Title: SLA-DMB – MHC class II, DM beta, Sus scrofa [A5D9L3]

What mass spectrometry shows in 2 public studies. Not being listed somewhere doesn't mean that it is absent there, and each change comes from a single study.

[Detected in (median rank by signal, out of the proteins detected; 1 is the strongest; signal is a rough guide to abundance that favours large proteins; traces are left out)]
- cecum; rank 740 of 3500 (1 study)
- proximal colon; rank 890 of 3500 (1 study)
- lung; rank 1100 of 4600 (1 study)